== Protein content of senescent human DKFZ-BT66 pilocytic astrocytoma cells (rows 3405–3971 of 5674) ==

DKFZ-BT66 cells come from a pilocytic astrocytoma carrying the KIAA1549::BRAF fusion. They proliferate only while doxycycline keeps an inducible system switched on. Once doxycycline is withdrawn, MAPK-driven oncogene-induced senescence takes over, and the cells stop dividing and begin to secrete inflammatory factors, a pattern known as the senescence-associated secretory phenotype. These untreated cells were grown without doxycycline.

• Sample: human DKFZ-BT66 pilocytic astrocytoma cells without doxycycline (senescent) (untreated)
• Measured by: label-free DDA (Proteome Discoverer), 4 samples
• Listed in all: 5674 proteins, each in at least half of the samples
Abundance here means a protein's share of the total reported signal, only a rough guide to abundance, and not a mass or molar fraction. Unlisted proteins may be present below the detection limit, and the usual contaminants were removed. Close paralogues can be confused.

Gene,Amount (ppm),Seen in
LGALS8,11,4/4
OASL,11,4/4
GPAA1,11,4/4
WDR44,11,4/4
GNB4,11,4/4
YIPF4,11,4/4
UCK2,11,4/4
GALNT5,11,4/4
HOMER3,11,4/4
SFMBT2,11,4/4
HEXIM1,11,4/4
MAP2,11,4/4
MICALL1,11,4/4
MPC2,11,4/4
GMDS,11,4/4
NAB2,11,4/4
ZFPL1,11,4/4
MYH8,11,4/4
FOCAD,11,4/4
EIF4E2,11,4/4
ANKLE2,11,4/4
DHTKD1,11,4/4
ARFGEF2,11,4/4
PANK4,11,4/4
NCK1,11,4/4
STXBP5,11,4/4
NPEPL1,11,4/4
TIMM23,11,4/4
NCS1,11,4/4
TPCN1,11,4/4
R3HDM1,11,4/4
PLCG1,11,4/4
NOL11,11,4/4
SCYL2,11,4/4
TRMT2A,11,4/4
VPS18,11,4/4
ANTXR1,11,4/4
PDF,11,4/4
PTGR3,11,4/4
UIMC1,11,4/4
PFKFB3,11,4/4
FAM91A1,11,4/4
PEX2,11,4/4
MRPL20,11,4/4
RRAD,11,4/4
SHMT1,11,4/4
PYCR3,11,4/4
CIC,11,4/4
NAA35,11,4/4
P4HA3,11,4/4
AFG2A,11,4/4
C1S,11,4/4
TOM1L2,11,4/4
SIPA1,11,4/4
GGA2,11,4/4
CSTF2T,11,4/4
SPAG7,11,4/4
DCBLD2,11,4/4
PSMB10,11,4/4
FAM8A1,11,4/4
NOL10,11,4/4
CNOT9,11,4/4
SH3D19,11,4/4
TRIM47,10,4/4
EPB41L1,10,4/4
MRPL23,10,4/4
RALBP1,10,4/4
TMEM201,10,4/4
CBS,10,4/4
MRPL2,10,4/4
SIPA1L1,10,4/4
GGA1,10,4/4
SORT1,10,4/4
NRCAM,10,4/4
ERMP1,10,4/4
RPL7L1,10,4/4
TUSC3,10,4/4
GTF3C5,10,4/4
PRKAB1,10,4/4
ALKBH5,10,4/4
ABTB3,10,4/4
GAMT,10,4/4
MRPL42,10,4/4
LRP10,10,4/4
RBFOX2,10,4/4
ABL2,10,4/4
VIRMA,10,4/4
KDR,10,4/4
MPV17L2,10,4/4
DHPS,10,4/4
RBPMS,10,4/4
DDA1,10,4/4
NAA25,10,4/4
UNC119B,10,4/4
PABPC3,10,4/4
RAF1,10,4/4
RELCH,10,4/4
FOSL2,10,4/4
POLR1A,10,4/4
RETSAT,10,4/4
DDX24,10,4/4
CHMP1A,10,3/4
POGZ,10,4/4
SLC33A1,10,4/4
UBE2L6,10,4/4
PDPK1,10,4/4
CCZ1B,10,4/4
RBM33,10,4/4
ABRAXAS2,10,4/4
DNAJB14,10,4/4
CCDC9,9.9,4/4
SNAP29,9.9,4/4
BOD1L1,9.9,4/4
QPCTL,9.9,4/4
ME3,9.9,4/4
ISY1,9.9,4/4
STUB1,9.8,4/4
PDXP,9.8,4/4
DCTN6,9.8,4/4
OSTF1,9.8,4/4
APIP,9.8,4/4
CNOT3,9.8,4/4
GABPA,9.8,4/4
MPDZ,9.8,4/4
CLNS1A,9.8,4/4
POLE3,9.8,4/4
NAPRT,9.8,4/4
PARP12,9.8,4/4
RALGAPB,9.7,4/4
MAPRE3,9.7,4/4
VTI1A,9.7,4/4
VPS72,9.7,4/4
ASMTL,9.7,4/4
MBD2,9.7,4/4
C6orf120,9.7,4/4
CHMP2A,9.7,4/4
VAMP5,9.7,4/4
EXOC3,9.7,4/4
FAH,9.7,4/4
TAMM41,9.7,4/4
IL6ST,9.7,4/4
NUDT2,9.7,4/4
BET1L,9.6,4/4
DCAKD,9.6,4/4
CHPF,9.6,4/4
MOB1B,9.6,4/4
TRIAP1,9.6,4/4
S100A8,9.5,4/4
SCAMP2,9.5,4/4
CDH11,9.5,4/4
BROX,9.5,4/4
AFAP1L1,9.5,4/4
CELF2,9.5,4/4
MAFF,9.5,4/4
RBM5,9.4,4/4
TBL1X,9.4,4/4
SEC14L2,9.4,4/4
JUNB,9.4,4/4
UXS1,9.4,4/4
NUDCD2,9.4,4/4
RP2,9.4,4/4
TIMM8B,9.4,4/4
RBM19,9.4,4/4
ABRACL,9.4,4/4
FNTA,9.4,4/4
CANT1,9.4,4/4
SETX,9.4,4/4
NFATC2IP,9.3,4/4
ACSS2,9.3,4/4
DNAJB12,9.3,4/4
SLC20A1,9.3,4/4
KRR1,9.3,4/4
CD99,9.3,4/4
COMMD9,9.3,4/4
PRRX1,9.3,4/4
YPEL5,9.3,4/4
MRPL16,9.2,4/4
MAPK3,9.2,4/4
BABAM1,9.2,4/4
PPIE,9.2,4/4
TTI1,9.2,4/4
SH3PXD2A,9.2,4/4
SMARCD1,9.2,4/4
EMILIN2,9.2,4/4
LRIG1,9.2,4/4
ELOVL5,9.2,4/4
ATP6V1D,9.2,4/4
NUBP2,9.2,4/4
RNF114,9.1,4/4
DIMT1,9.1,4/4
ATP13A3,9.1,4/4
WASHC4,9.1,4/4
DOCK1,9.1,4/4
IDS,9.1,4/4
NFIB,9.1,4/4
AATF,9.1,4/4
TNFAIP6,9.1,4/4
MVB12A,9.1,4/4
IKBKG,9,4/4
CHAF1A,9,4/4
ATP2A3,9,4/4
HGH1,9,4/4
ENSEMBL:ENSBTAP00000037665,9,4/4
TFCP2,9,4/4
PAXIP1,9,4/4
CCDC134,9,4/4
ATG9A,9,4/4
ITPRIP,9,4/4
KCMF1,9,4/4
TCF25,8.9,4/4
USP24,8.9,4/4
WDR75,8.9,4/4
STAT2,8.9,4/4
LACTB2,8.9,4/4
RIOK1,8.9,4/4
LUC7L,8.9,4/4
COLEC12,8.9,4/4
SLC27A1,8.9,4/4
COG3,8.9,4/4
ABCC4,8.9,4/4
CDIPT,8.9,4/4
ERCC2,8.9,4/4
DNAJC1,8.9,4/4
IPO11,8.8,4/4
MED15,8.8,4/4
BABAM2,8.8,4/4
NCDN,8.8,4/4
WASH6P,8.8,4/4
UBE2Q1,8.8,4/4
SIRT6,8.8,4/4
GRAMD2B,8.8,4/4
TRIM2,8.8,4/4
CHMP6,8.8,4/4
EMP3,8.8,4/4
ACSF3,8.7,4/4
PTPRK,8.7,4/4
RUNX2,8.7,4/4
BRI3BP,8.7,4/4
SPRY4,8.7,4/4
MXRA7,8.7,4/4
MICU2,8.7,4/4
CWC15,8.6,4/4
UBA7,8.6,4/4
DCK,8.6,4/4
PPP6R2,8.6,4/4
PRIM2,8.6,4/4
ASPSCR1,8.6,4/4
SELENOI,8.6,4/4
GOSR2,8.6,4/4
TFPT,8.6,4/4
WDR55,8.6,4/4
MEMO1,8.5,4/4
CAB39,8.5,4/4
TP53RK,8.5,4/4
PRPF38B,8.5,4/4
HSPBP1,8.5,4/4
PTPN2,8.5,4/4
CLPTM1L,8.5,4/4
CUTC,8.5,4/4
TRMT61A,8.5,4/4
TASOR2,8.5,4/4
ANO10,8.5,4/4
COA4,8.5,4/4
MMAA,8.5,4/4
SNIP1,8.5,4/4
CHTF18,8.4,4/4
EHMT2,8.4,4/4
ARMCX2,8.4,4/4
NEK9,8.4,4/4
CSNK1E,8.4,4/4
HCLS1,8.4,4/4
GIT1,8.4,4/4
DAGLB,8.4,4/4
ZC3H4,8.4,4/4
ATP6V1F,8.4,4/4
HSPA12A,8.4,4/4
LRCH3,8.4,4/4
MSI2,8.4,4/4
STK38,8.3,4/4
KRI1,8.3,4/4
TNIP1,8.3,4/4
RND3,8.3,4/4
PHACTR4,8.3,4/4
INPP1,8.3,4/4
BLMH,8.3,4/4
IDI1,8.3,4/4
HTATIP2,8.3,4/4
HMBS,8.2,4/4
PLD1,8.2,4/4
AKAP8,8.2,4/4
NLN,8.2,4/4
VPS33A,8.2,4/4
SLC43A3,8.2,4/4
EI24,8.2,4/4
IRF2BP1,8.2,4/4
NSA2,8.2,4/4
UBR1,8.2,4/4
SIRT5,8.2,4/4
CHMP4A,8.2,4/4
ESF1,8.2,4/4
COL4A1,8.2,4/4
PHF6,8.2,4/4
ARMC6,8.2,4/4
NEDD4L,8.2,4/4
MME,8.1,4/4
PCDHGB4,8.1,4/4
CADM4,8.1,4/4
TBC1D10B,8.1,4/4
GMPR2,8.1,4/4
FAM50B,8.1,4/4
ABCA1,8.1,4/4
MTIF2,8.1,4/4
TNFRSF10D,8.1,4/4
DCUN1D1,8.1,4/4
BAHCC1,8.1,4/4
PRRC2B,8.1,4/4
NXN,8.1,4/4
USP19,8.1,4/4
BRK1,8.1,4/4
FAM20B,8.1,4/4
RAB24,8,4/4
NRGN,8,4/4
TRAPPC8,8,4/4
CYTH1,8,4/4
NDUFAF7,8,4/4
NMI,8,4/4
BRCC3,8,4/4
IBA57,8,4/4
PAM,8,4/4
CREB1,8,4/4
OSTM1,7.9,4/4
FCHO2,7.9,4/4
CCNK,7.9,4/4
UBAP2,7.9,4/4
PPP2CA,7.9,4/4
ATF7IP,7.9,4/4
PGS1,7.9,4/4
AGPAT1,7.9,4/4
WDHD1,7.9,4/4
CFDP1,7.9,4/4
MALT1,7.9,4/4
LPCAT2,7.9,4/4
ELOVL1,7.9,4/4
DNER,7.9,4/4
CNRIP1,7.8,4/4
DNMT1,7.8,4/4
WDR4,7.8,4/4
DHX29,7.8,4/4
PNPLA8,7.8,4/4
NECTIN3,7.8,3/4
PTDSS1,7.8,4/4
TACO1,7.8,4/4
USP4,7.8,4/4
RCSD1,7.8,4/4
CDC42BPA,7.8,4/4
DNAAF5,7.8,4/4
XPNPEP3,7.8,4/4
ARMC8,7.8,4/4
SURF6,7.8,4/4
TFIP11,7.8,4/4
EP300,7.8,4/4
SELENOT,7.8,4/4
TMEM70,7.7,4/4
BTN2A1,7.7,4/4
SPART,7.7,4/4
TMEM68,7.7,4/4
ACADSB,7.7,4/4
SNCA,7.7,4/4
DCAF5,7.7,4/4
RALGPS2,7.7,4/4
NCOR1,7.6,4/4
ZPR1,7.6,4/4
FYCO1,7.6,4/4
ADI1,7.6,4/4
UBE2V2,7.6,4/4
RARS2,7.6,4/4
TSNAX,7.6,4/4
HSPA14,7.6,4/4
MAN1A2,7.6,4/4
PIK3C2A,7.6,4/4
TRIM21,7.6,4/4
CHCHD4,7.6,4/4
STX18,7.6,4/4
ZNF428,7.6,4/4
TRAPPC5,7.6,4/4
PPP1R9B,7.5,4/4
MAP3K7,7.5,4/4
CHPF2,7.5,4/4
ICE1,7.5,4/4
PNO1,7.5,4/4
PARG,7.5,4/4
F11R,7.5,4/4
ABHD6,7.5,4/4
MT1X,7.5,4/4
SETD2,7.5,4/4
MAGOHB,7.5,4/4
EHBP1,7.5,4/4
UBE2H,7.5,4/4
GLE1,7.5,4/4
PIP4K2C,7.5,4/4
ACAD11,7.4,4/4
RMDN2,7.4,4/4
PSPH,7.4,4/4
OSBPL11,7.4,4/4
ABCB6,7.4,4/4
PAWR,7.4,4/4
ANKHD1,7.4,4/4
ENO3,7.4,4/4
NCOR2,7.4,4/4
RIN2,7.4,4/4
VPS35L,7.3,4/4
GNPDA2,7.3,4/4
ATPAF1,7.3,4/4
DYNLL2,7.3,4/4
LIG3,7.3,4/4
PNPO,7.3,4/4
SLC30A5,7.3,4/4
TYMS,7.3,4/4
PHLDB2,7.3,4/4
WDR13,7.3,4/4
TM7SF2,7.3,4/4
TRMT1,7.3,4/4
HAX1,7.3,4/4
LOXL4,7.3,4/4
PARP9,7.2,4/4
BCR,7.2,4/4
MICAL3,7.2,4/4
POLR2G,7.2,4/4
MPHOSPH10,7.2,4/4
ATL2,7.2,4/4
MRPL52,7.2,4/4
CLEC11A,7.2,4/4
EDC3,7.2,4/4
PLK1,7.2,4/4
GTF3C2,7.2,4/4
PRXL2A,7.2,4/4
MED14,7.2,4/4
PLA2G15,7.1,4/4
CDK9,7.1,4/4
JMJD1C,7.1,4/4
TMEM222,7.1,4/4
NRIP1,7.1,4/4
UBA5,7.1,4/4
PTER,7.1,4/4
COMMD8,7.1,4/4
NSRP1,7.1,4/4
FADD,7.1,4/4
KIDINS220,7.1,4/4
PRCC,7.1,4/4
CWC27,7.1,4/4
DCAF1,7.1,4/4
COG7,7.1,4/4
DCHS1,7.1,4/4
UBFD1,7.1,4/4
BMP2K,7.1,4/4
SCOC,7,4/4
PLA2G4A,7,4/4
CCS,7,4/4
LAMB3,7,4/4
PACS1,7,4/4
CDC16,7,4/4
ASCC2,7,4/4
GATB,7,4/4
IFT25,7,4/4
VAV2,7,4/4
SLC1A3,7,4/4
ZNFX1,7,4/4
TMEM209,7,4/4
EPHA4,7,4/4
ACSS3,7,4/4
RACGAP1,7,4/4
COG6,7,4/4
BDH1,7,4/4
MYO5A,7,4/4
UBE3A,7,4/4
ARPIN,7,4/4
TSPAN4,7,4/4
AFG2B,7,4/4
BAIAP2L1,7,4/4
VPS16,6.9,4/4
SMARCD2,6.9,4/4
MOCOS,6.9,4/4
NUBP1,6.9,4/4
GID8,6.9,4/4
SCARF2,6.9,4/4
THBD,6.9,4/4
GLB1L2,6.9,4/4
LYRM4,6.9,4/4
ARHGEF4,6.9,4/4
ISCU,6.9,4/4
BTN3A3,6.9,4/4
EYA4,6.9,4/4
RFC1,6.9,4/4
THSD4,6.9,4/4
NOB1,6.8,4/4
DECR2,6.8,4/4
SFXN4,6.8,4/4
MTFP1,6.8,4/4
PBX2,6.8,4/4
COMMD3,6.8,4/4
PIP5K1A,6.8,4/4
OXSM,6.8,4/4
PBRM1,6.8,4/4
DCTD,6.8,4/4
SELENOM,6.8,4/4
WLS,6.8,4/4
FOSL1,6.7,4/4
PWP1,6.7,4/4
MMP1,6.7,4/4
HDAC7,6.7,4/4
SLC38A2,6.7,4/4
MED17,6.7,4/4
FOXRED1,6.7,4/4
FMC1,6.7,4/4
WAC,6.7,4/4
RIOX1,6.7,4/4
SDC1,6.7,4/4
MED4,6.7,4/4
RAB11FIP5,6.7,4/4
GATD1,6.7,4/4
STX10,6.7,4/4
CHCHD5,6.7,4/4
ZC3H11A,6.6,4/4
DNTTIP2,6.6,4/4
OSBPL3,6.6,4/4
HMGCS1,6.6,4/4
EML3,6.6,4/4
POLR2D,6.6,4/4
OLFML2A,6.6,4/4
RBM22,6.6,4/4
PHF14,6.6,4/4
CHD1L,6.6,4/4
NUDT19,6.6,4/4
L2HGDH,6.6,4/4
HNMT,6.6,4/4
SCAF11,6.6,4/4
HAUS6,6.6,4/4
SRPK2,6.6,4/4
PPP1R2B,6.5,4/4
TGFBR1,6.5,4/4
PIGO,6.5,4/4
TMUB1,6.5,4/4
NHSL3,6.5,4/4
PSMG1,6.5,4/4
RCL1,6.5,4/4
THOC3,6.5,4/4
MT1E,6.5,4/4
NRIP3,6.5,4/4
MAPKAPK2,6.5,4/4
ZNF618,6.4,4/4
PPWD1,6.4,4/4
COL5A1,6.4,4/4
IFI27,6.4,4/4
MED30,6.4,4/4
PELO,6.4,4/4
THTPA,6.4,4/4
TIMM29,6.4,4/4
MAK16,6.4,4/4
ZFHX3,6.4,4/4
DUSP12,6.4,4/4
GRIPAP1,6.4,4/4
THEM6,6.4,4/4
TPRG1L,6.3,4/4
BUD13,6.3,4/4
C2orf49,6.3,4/4
SMPD1,6.3,4/4
DCAF13,6.3,4/4